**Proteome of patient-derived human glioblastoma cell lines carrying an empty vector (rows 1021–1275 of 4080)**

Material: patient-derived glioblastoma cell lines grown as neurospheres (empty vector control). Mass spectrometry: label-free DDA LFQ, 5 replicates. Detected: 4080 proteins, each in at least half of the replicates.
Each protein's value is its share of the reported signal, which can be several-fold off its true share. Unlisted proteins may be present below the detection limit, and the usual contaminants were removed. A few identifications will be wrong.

Rank,Gene name,Accession,Protein name,Abundance (%),Seen in
1021,UQCRQ,O14949,Cytochrome b-c1 complex subunit 8,0.017,5/5
1022,ARHGEF2,Q92974,Rho guanine nucleotide exchange factor 2,0.017,5/5
1023,TMED2,Q15363,Transmembrane emp24 domain-containing protein 2,0.017,5/5
1024,FKBP2,P26885,Peptidyl-prolyl cis-trans isomerase FKBP2,0.017,5/5
1025,HDHD5,Q9BXW7,Haloacid dehalogenase-like hydrolase domain-containing 5,0.017,5/5
1026,COPB1,P53618,Coatomer subunit beta,0.017,5/5
1027,SFXN3,Q9BWM7,Sideroflexin-3,0.017,5/5
1028,TOP1,P11387,DNA topoisomerase 1,0.017,5/5
1029,GMFB,P60983,Glia maturation factor beta,0.017,5/5
1030,WDR18,Q9BV38,WD repeat-containing protein 18,0.017,5/5
1031,HAT1,O14929,Histone acetyltransferase type B catalytic subunit,0.017,5/5
1032,KIF5B,P33176,Kinesin-1 heavy chain,0.017,5/5
1033,EIF6,P56537,Eukaryotic translation initiation factor 6,0.017,5/5
1034,PNN,Q9H307,Pinin,0.017,5/5
1035,CDC37,Q16543,Hsp90 co-chaperone Cdc37,0.017,5/5
1036,GNS,P15586,N-acetylglucosamine-6-sulfatase,0.017,5/5
1037,CHERP,Q8IWX8,Calcium homeostasis endoplasmic reticulum protein,0.017,5/5
1038,SAP18,O00422,Histone deacetylase complex subunit SAP18,0.017,5/5
1039,THRAP3,Q9Y2W1,Thyroid hormone receptor-associated protein 3,0.017,5/5
1040,EIF5,P55010,Eukaryotic translation initiation factor 5,0.017,5/5
1041,GTF2F2,P13984,General transcription factor IIF subunit 2,0.017,5/5
1042,HPCAL1,P37235,Hippocalcin-like protein 1,0.017,5/5
1043,SEC31A,O94979,Protein transport protein Sec31A,0.017,5/5
1044,DNM2,P50570,Dynamin-2,0.017,5/5
1045,PTPN11,Q06124,Tyrosine-protein phosphatase non-receptor type 11,0.017,5/5
1046,CDV3,Q9UKY7,Protein CDV3 homolog,0.017,5/5
1047,DHX30,Q7L2E3,ATP-dependent RNA helicase DHX30,0.017,5/5
1048,CCAR2,Q8N163,Cell cycle and apoptosis regulator protein 2,0.017,5/5
1049,IDH3G,P51553,"Isocitrate dehydrogenase [NAD] subunit gamma, mitochondrial",0.017,5/5
1050,AK1,P00568,Adenylate kinase isoenzyme 1,0.017,5/5
1051,PEX11B,O96011,Peroxisomal membrane protein 11B,0.017,5/5
1052,MICOS10,Q5TGZ0,MICOS complex subunit MIC10,0.017,3/5
1053,PRKAR2A,P13861,cAMP-dependent protein kinase type II-alpha regulatory subunit,0.017,5/5
1054,RPRD1B,Q9NQG5,Regulation of nuclear pre-mRNA domain-containing protein 1B,0.017,5/5
1055,SYNE1,Q8NF91,Nesprin-1,0.017,4/5
1056,SNX6,Q9UNH7,Sorting nexin-6,0.017,5/5
1057,ATP6V1E1,P36543,V-type proton ATPase subunit E 1,0.017,5/5
1058,ACAD9,Q9H845,"Complex I assembly factor ACAD9, mitochondrial",0.017,5/5
1059,DYNC1I2,Q13409,Cytoplasmic dynein 1 intermediate chain 2,0.017,5/5
1060,RDX,P35241,Radixin,0.017,5/5
1061,MAP2K1,Q02750,Dual specificity mitogen-activated protein kinase kinase 1,0.017,5/5
1062,STOML2,Q9UJZ1,"Stomatin-like protein 2, mitochondrial",0.017,5/5
1063,MESD,Q14696,LRP chaperone MESD,0.017,5/5
1064,BAX,Q07812,Apoptosis regulator BAX,0.017,5/5
1065,RAB21,Q9UL25,Ras-related protein Rab-21,0.017,5/5
1066,PDCD6IP,Q8WUM4,Programmed cell death 6-interacting protein,0.017,5/5
1067,CPNE3,O75131,Copine-3,0.017,5/5
1068,SNX3,O60493,Sorting nexin-3,0.017,5/5
1069,NDUFB9,Q9Y6M9,NADH dehydrogenase [ubiquinone] 1 beta subcomplex subunit 9,0.017,5/5
1070,HECTD3,Q5T447,E3 ubiquitin-protein ligase HECTD3,0.017,4/5
1071,CHAMP1,Q96JM3,Chromosome alignment-maintaining phosphoprotein 1,0.017,5/5
1072,FXR1,P51114,RNA-binding protein FXR1,0.017,5/5
1073,DAZAP1,Q96EP5,DAZ-associated protein 1,0.016,5/5
1074,SETDB1,Q15047,Histone-lysine N-methyltransferase SETDB1,0.016,4/5
1075,GLB1,P16278,Beta-galactosidase,0.016,5/5
1076,CTNND1,O60716,Catenin delta-1,0.016,5/5
1077,EIF2S2,P20042,Eukaryotic translation initiation factor 2 subunit 2,0.016,5/5
1078,LGMN,Q99538,Legumain,0.016,5/5
1079,YTHDC2,Q9H6S0,3'-5' RNA helicase YTHDC2,0.016,4/5
1080,PPA2,Q9H2U2,"Inorganic pyrophosphatase 2, mitochondrial",0.016,5/5
1081,SMARCA5,O60264,SWI/SNF-related matrix-associated actin-dependent regulator of chromatin subfamily A member 5,0.016,5/5
1082,TWF1,Q12792,Twinfilin-1,0.016,5/5
1083,SMC1A,Q14683,Structural maintenance of chromosomes protein 1A,0.016,5/5
1084,DHRS7,Q9Y394,Dehydrogenase/reductase SDR family member 7,0.016,5/5
1085,RRBP1,Q9P2E9,Ribosome-binding protein 1,0.016,5/5
1086,PLOD3,O60568,Multifunctional procollagen lysine hydroxylase and glycosyltransferase LH3,0.016,5/5
1087,PRXL2A,Q9BRX8,Peroxiredoxin-like 2A,0.016,5/5
1088,PUM2,Q8TB72,Pumilio homolog 2,0.016,5/5
1089,VARS1,P26640,Valine--tRNA ligase,0.016,5/5
1090,TMED4,Q7Z7H5,Transmembrane emp24 domain-containing protein 4,0.016,5/5
1091,PPIF,P30405,"Peptidyl-prolyl cis-trans isomerase F, mitochondrial",0.016,5/5
1092,STRAP,Q9Y3F4,Serine-threonine kinase receptor-associated protein,0.016,5/5
1093,SRSF4,Q08170,Serine/arginine-rich splicing factor 4,0.016,5/5
1094,ATP6V1A,P38606,V-type proton ATPase catalytic subunit A,0.016,5/5
1095,PPP1R2/PPP1R2B,P41236,Protein phosphatase inhibitor 2,0.016,5/5
1096,TXN2,Q99757,"Thioredoxin, mitochondrial",0.016,4/5
1097,AIMP1,Q12904,Aminoacyl tRNA synthase complex-interacting multifunctional protein 1,0.016,5/5
1098,PSMD13,Q9UNM6,26S proteasome non-ATPase regulatory subunit 13,0.016,5/5
1099,VBP1,P61758,Prefoldin subunit 3,0.016,5/5
1100,FAM50A,Q14320,Protein FAM50A,0.016,5/5
1101,PTGFRN,Q9P2B2,Prostaglandin F2 receptor negative regulator,0.016,5/5
1102,PDHB,P11177,"Pyruvate dehydrogenase E1 component subunit beta, mitochondrial",0.016,5/5
1103,AASS,Q9UDR5,"Alpha-aminoadipic semialdehyde synthase, mitochondrial",0.016,5/5
1104,LSM3,P62310,U6 snRNA-associated Sm-like protein LSm3,0.016,5/5
1105,EIF3H,O15372,Eukaryotic translation initiation factor 3 subunit H,0.016,5/5
1106,MSI2,Q96DH6,RNA-binding protein Musashi homolog 2,0.016,5/5
1107,HARS1,P12081,"Histidine--tRNA ligase, cytoplasmic",0.016,5/5
1108,TMEM109,Q9BVC6,Voltage-gated monoatomic cation channel TMEM109,0.016,4/5
1109,UBQLN1,Q9UMX0,Ubiquilin-1,0.016,5/5
1110,COPG1,Q9Y678,Coatomer subunit gamma-1,0.016,5/5
1111,NDUFS1,P28331,"NADH-ubiquinone oxidoreductase 75 kDa subunit, mitochondrial",0.016,5/5
1112,ACAD10,Q6JQN1,Acyl-CoA dehydrogenase family member 10,0.016,5/5
1113,SNX2,O60749,Sorting nexin-2,0.016,5/5
1114,PPP5C,P53041,Serine/threonine-protein phosphatase 5,0.016,5/5
1115,UGGT1,Q9NYU2,UDP-glucose:glycoprotein glucosyltransferase 1,0.016,5/5
1116,EIF1,P41567,Eukaryotic translation initiation factor 1,0.016,5/5
1117,ASNS,P08243,Asparagine synthetase [glutamine-hydrolyzing],0.016,5/5
1118,PFDN5,Q99471,Prefoldin subunit 5,0.016,5/5
1119,PYGL,P06737,"Glycogen phosphorylase, liver form",0.016,5/5
1120,XPOT,O43592,Exportin-T,0.016,5/5
1121,TMEM33,P57088,Transmembrane protein 33,0.016,5/5
1122,NSDHL,Q15738,"Sterol-4-alpha-carboxylate 3-dehydrogenase, decarboxylating",0.016,5/5
1123,AGPS,O00116,"Alkyldihydroxyacetonephosphate synthase, peroxisomal",0.016,5/5
1124,DENR,O43583,Density-regulated protein,0.016,5/5
1125,DTD1,Q8TEA8,D-aminoacyl-tRNA deacylase 1,0.016,5/5
1126,DNASE2,O00115,Deoxyribonuclease-2-alpha,0.016,5/5
1127,DNAJB1,P25685,DnaJ homolog subfamily B member 1,0.015,5/5
1128,AFG2A,Q8NB90,ATPase family gene 2 protein homolog A,0.015,4/5
1129,EIF3J,O75822,Eukaryotic translation initiation factor 3 subunit J,0.015,5/5
1130,AHCYL1,O43865,S-adenosylhomocysteine hydrolase-like protein 1,0.015,5/5
1131,PRPF8,Q6P2Q9,Pre-mRNA-processing-splicing factor 8,0.015,5/5
1132,LYPLA1,O75608,Acyl-protein thioesterase 1,0.015,5/5
1133,EIF3D,O15371,Eukaryotic translation initiation factor 3 subunit D,0.015,5/5
1134,NXT1,Q9UKK6,NTF2-related export protein 1,0.015,4/5
1135,PFAS,O15067,Phosphoribosylformylglycinamidine synthase,0.015,5/5
1136,TIMM50,Q3ZCQ8,Mitochondrial import inner membrane translocase subunit TIM50,0.015,5/5
1137,PSMC2,P35998,26S proteasome regulatory subunit 7,0.015,5/5
1138,SF3B4,Q15427,Splicing factor 3B subunit 4,0.015,5/5
1139,NANS,Q9NR45,N-acetylneuraminate-9-phosphate synthase,0.015,5/5
1140,MYEF2,Q9P2K5,Myelin expression factor 2,0.015,5/5
1141,DNAJA1,P31689,DnaJ homolog subfamily A member 1,0.015,5/5
1142,GUSB,P08236,Beta-glucuronidase,0.015,5/5
1143,CHMP4B,Q9H444,Charged multivesicular body protein 4b,0.015,5/5
1144,PSMB6,P28072,Proteasome subunit beta type-6,0.015,5/5
1145,MCCC2,Q9HCC0,"Methylcrotonoyl-CoA carboxylase beta chain, mitochondrial",0.015,5/5
1146,AP2M1,Q96CW1,AP-2 complex subunit mu,0.015,5/5
1147,EIF2B5,Q13144,Translation initiation factor eIF2B subunit epsilon,0.015,5/5
1148,RARS1,P54136,"Arginine--tRNA ligase, cytoplasmic",0.015,5/5
1149,CD47,Q08722,Leukocyte surface antigen CD47,0.015,5/5
1150,TOMM70,O94826,Mitochondrial import receptor subunit TOM70,0.015,5/5
1151,TRIR,Q9BQ61,Telomerase RNA component interacting RNase,0.015,5/5
1152,TIGAR,Q9NQ88,"Fructose-2,6-bisphosphatase TIGAR",0.015,5/5
1153,HDGFL2,Q7Z4V5,Hepatoma-derived growth factor-related protein 2,0.015,5/5
1154,RHEB,Q15382,GTP-binding protein Rheb,0.015,5/5
1155,ABCE1,P61221,ATP-binding cassette sub-family E member 1,0.015,5/5
1156,GNL1,P36915,Guanine nucleotide-binding protein-like 1,0.015,5/5
1157,MYG1,Q9HB07,MYG1 exonuclease,0.015,5/5
1158,SRSF5,Q13243,Serine/arginine-rich splicing factor 5,0.015,5/5
1159,ECPAS,Q5VYK3,Proteasome adapter and scaffold protein ECM29,0.015,5/5
1160,YKT6,O15498,Synaptobrevin homolog YKT6,0.015,5/5
1161,SRM,P19623,Spermidine synthase,0.015,5/5
1162,SRPRB,Q9Y5M8,Signal recognition particle receptor subunit beta,0.015,5/5
1163,CUTA,O60888,Protein CutA,0.015,5/5
1164,MOGS,Q13724,Mannosyl-oligosaccharide glucosidase,0.015,5/5
1165,PCYOX1L,Q8NBM8,Prenylcysteine oxidase 1-like,0.015,5/5
1166,TM9SF2,Q99805,Transmembrane 9 superfamily member 2,0.015,5/5
1167,NADK2,Q4G0N4,"NAD kinase 2, mitochondrial",0.015,5/5
1168,DPM1,O60762,Dolichol-phosphate mannosyltransferase subunit 1,0.015,5/5
1169,NSFL1C,Q9UNZ2,NSFL1 cofactor p47,0.015,5/5
1170,TARS1,P26639,"Threonine--tRNA ligase 1, cytoplasmic",0.015,5/5
1171,ITGB1,P05556,Integrin beta-1,0.015,5/5
1172,VKORC1,Q9BQB6,Vitamin K epoxide reductase complex subunit 1,0.015,5/5
1173,DUT,P33316,"Deoxyuridine 5'-triphosphate nucleotidohydrolase, mitochondrial",0.015,5/5
1174,GSPT1,P15170,Eukaryotic peptide chain release factor GTP-binding subunit ERF3A,0.015,5/5
1175,ATP1B2,P14415,Sodium/potassium-transporting ATPase subunit beta-2,0.015,5/5
1176,NNMT,P40261,Nicotinamide N-methyltransferase,0.015,5/5
1177,TBL1XR1,Q9BZK7,F-box-like/WD repeat-containing protein TBL1XR1,0.015,5/5
1178,FANCI,Q9NVI1,Fanconi anemia group I protein,0.015,3/5
1179,HCFC1,P51610,Host cell factor 1,0.014,5/5
1180,NDUFA6,P56556,NADH dehydrogenase [ubiquinone] 1 alpha subcomplex subunit 6,0.014,5/5
1181,PCYT1A,P49585,Choline-phosphate cytidylyltransferase A,0.014,5/5
1182,IPO4,Q8TEX9,Importin-4,0.014,5/5
1183,GLG1,Q92896,Golgi apparatus protein 1,0.014,5/5
1184,ALDH1B1,P30837,"Aldehyde dehydrogenase X, mitochondrial",0.014,5/5
1185,NUP155,O75694,Nuclear pore complex protein Nup155,0.014,5/5
1186,ERO1A,Q96HE7,ERO1-like protein alpha,0.014,5/5
1187,AK3,Q9UIJ7,"GTP:AMP phosphotransferase AK3, mitochondrial",0.014,5/5
1188,PEA15,Q15121,Astrocytic phosphoprotein PEA-15,0.014,5/5
1189,EIF3C/EIF3CL,Q99613,Eukaryotic translation initiation factor 3 subunit C,0.014,5/5
1190,RFX5,P48382,DNA-binding protein RFX5,0.014,4/5
1191,PSMD8,P48556,26S proteasome non-ATPase regulatory subunit 8,0.014,5/5
1192,CBX1,P83916,Chromobox protein homolog 1,0.014,5/5
1193,STAT3,P40763,Signal transducer and activator of transcription 3,0.014,5/5
1194,RNPS1,Q15287,RNA-binding protein with serine-rich domain 1,0.014,5/5
1195,CD276,Q5ZPR3,CD276 antigen,0.014,5/5
1196,SRSF11,Q05519,Serine/arginine-rich splicing factor 11,0.014,5/5
1197,STX12,Q86Y82,Syntaxin-12,0.014,5/5
1198,SLC4A7,Q9Y6M7,Sodium bicarbonate cotransporter 3,0.014,5/5
1199,COASY,Q13057,Bifunctional coenzyme A synthase,0.014,5/5
1200,MTDH,Q86UE4,Protein LYRIC,0.014,5/5
1201,EIF3M,Q7L2H7,Eukaryotic translation initiation factor 3 subunit M,0.014,5/5
1202,XPNPEP1,Q9NQW7,Xaa-Pro aminopeptidase 1,0.014,5/5
1203,SMCHD1,A6NHR9,Structural maintenance of chromosomes flexible hinge domain-containing protein 1,0.014,5/5
1204,EML2,O95834,Echinoderm microtubule-associated protein-like 2,0.014,5/5
1205,BUD31,P41223,Protein BUD31 homolog,0.014,5/5
1206,TIAL1,Q01085,Nucleolysin TIAR,0.014,5/5
1207,SRP68,Q9UHB9,Signal recognition particle subunit SRP68,0.014,5/5
1208,TNC,P24821,Tenascin,0.014,5/5
1209,FUNDC2,Q9BWH2,FUN14 domain-containing protein 2,0.014,5/5
1210,LAMTOR3,Q9UHA4,Ragulator complex protein LAMTOR3,0.014,5/5
1211,ERGIC1,Q969X5,Endoplasmic reticulum-Golgi intermediate compartment protein 1,0.014,5/5
1212,PTPA,Q15257,Serine/threonine-protein phosphatase 2A activator,0.014,5/5
1213,PABPC4,Q13310,Polyadenylate-binding protein 4,0.014,5/5
1214,VPS35,Q96QK1,Vacuolar protein sorting-associated protein 35,0.014,5/5
1215,ARL6IP5,O75915,PRA1 family protein 3,0.014,5/5
1216,RDH11,Q8TC12,Retinol dehydrogenase 11,0.014,5/5
1217,RAP1B,P61224,Ras-related protein Rap-1b,0.014,5/5
1218,ATP6V1G1,O75348,V-type proton ATPase subunit G 1,0.014,5/5
1219,USP7,Q93009,Ubiquitin carboxyl-terminal hydrolase 7,0.014,5/5
1220,HEXA,P06865,Beta-hexosaminidase subunit alpha,0.014,5/5
1221,PSMD14,O00487,26S proteasome non-ATPase regulatory subunit 14,0.014,5/5
1222,IVD,P26440,"Isovaleryl-CoA dehydrogenase, mitochondrial",0.014,5/5
1223,CNBP,P62633,CCHC-type zinc finger nucleic acid binding protein,0.014,5/5
1224,ETF1,P62495,Eukaryotic peptide chain release factor subunit 1,0.014,5/5
1225,DDX21,Q9NR30,Nucleolar RNA helicase 2,0.014,5/5
1226,SF3B6,Q9Y3B4,Splicing factor 3B subunit 6,0.014,5/5
1227,RALB,P11234,Ras-related protein Ral-B,0.014,5/5
1228,NPTN,Q9Y639,Neuroplastin,0.014,5/5
1229,BPNT1,O95861,"3'(2'),5'-bisphosphate nucleotidase 1",0.014,5/5
1230,KLC1,Q07866,Kinesin light chain 1,0.014,5/5
1231,LSS,P48449,Lanosterol synthase,0.014,5/5
1232,SEPTIN5,Q99719,Septin-5,0.014,5/5
1233,ACSL3,O95573,Fatty acid CoA ligase Acsl3,0.014,5/5
1234,SHTN1,A0MZ66,Shootin-1,0.014,5/5
1235,ARCN1,P48444,Coatomer subunit delta,0.014,5/5
1236,EIF4E,P06730,Eukaryotic translation initiation factor 4E,0.013,5/5
1237,GUK1,Q16774,Guanylate kinase,0.013,5/5
1238,TCEA1,P23193,Transcription elongation factor A protein 1,0.013,5/5
1239,EIF3G,O75821,Eukaryotic translation initiation factor 3 subunit G,0.013,5/5
1240,UQCRH,P07919,"Cytochrome b-c1 complex subunit 6, mitochondrial",0.013,5/5
1241,RAB4A,P20338,Ras-related protein Rab-4A,0.013,4/5
1242,DLAT,P10515,"Dihydrolipoyllysine-residue acetyltransferase component of pyruvate dehydrogenase complex, mitochondrial",0.013,5/5
1243,LSM2,Q9Y333,U6 snRNA-associated Sm-like protein LSm2,0.013,5/5
1244,WASF2,Q9Y6W5,Actin-binding protein WASF2,0.013,5/5
1245,CKAP5,Q14008,Cytoskeleton-associated protein 5,0.013,5/5
1246,PPM1G,O15355,Protein phosphatase 1G,0.013,5/5
1247,LSM4,Q9Y4Z0,U6 snRNA-associated Sm-like protein LSm4,0.013,5/5
1248,PPP1R8,Q12972,Nuclear inhibitor of protein phosphatase 1,0.013,5/5
1249,UFC1,Q9Y3C8,Ubiquitin-fold modifier-conjugating enzyme 1,0.013,5/5
1250,CFL2,Q9Y281,Cofilin-2,0.013,5/5
1251,DPY19L1,Q2PZI1,Protein C-mannosyl-transferase DPY19L1,0.013,5/5
1252,EIF4G1,Q04637,Eukaryotic translation initiation factor 4 gamma 1,0.013,5/5
1253,ARF5,P84085,ADP-ribosylation factor 5,0.013,5/5
1254,FEN1,P39748,Flap endonuclease 1,0.013,5/5
1255,ACSS1,Q9NUB1,"Acetyl-coenzyme A synthetase 2-like, mitochondrial",0.013,5/5
1256,LBR,Q14739,Delta(14)-sterol reductase LBR,0.013,5/5
1257,UPF1,Q92900,Regulator of nonsense transcripts 1,0.013,5/5
1258,NFIX,Q14938,Nuclear factor 1 X-type,0.013,5/5
1259,FBXL20,Q96IG2,F-box/LRR-repeat protein 20,0.013,4/5
1260,KDSR,Q06136,3-ketodihydrosphingosine reductase,0.013,5/5
1261,MMP14,P50281,Matrix metalloproteinase-14,0.013,5/5
1262,FTL,P02792,Ferritin light chain,0.013,5/5
1263,UBA3,Q8TBC4,NEDD8-activating enzyme E1 catalytic subunit,0.013,5/5
1264,GLRX5,Q86SX6,"Glutaredoxin-related protein 5, mitochondrial",0.013,5/5
1265,TSNAX,Q99598,Translin-associated protein X,0.013,5/5
1266,SMS,P52788,Spermine synthase,0.013,5/5
1267,APEH,P13798,Acylamino-acid-releasing enzyme,0.013,5/5
1268,ALDH18A1,P54886,Delta-1-pyrroline-5-carboxylate synthase,0.013,5/5
1269,RRM1,P23921,Ribonucleoside-diphosphate reductase large subunit,0.013,5/5
1270,NDUFA5,Q16718,NADH dehydrogenase [ubiquinone] 1 alpha subcomplex subunit 5,0.013,5/5
1271,NSF,P46459,Vesicle-fusing ATPase,0.013,5/5
1272,PSME3,P61289,Proteasome activator complex subunit 3,0.013,5/5
1273,PPIL3,Q9H2H8,Peptidyl-prolyl cis-trans isomerase-like 3,0.013,5/5
1274,NIPSNAP3A,Q9UFN0,Protein NipSnap homolog 3A,0.013,5/5
1275,PSMD12,O00232,26S proteasome non-ATPase regulatory subunit 12,0.013,5/5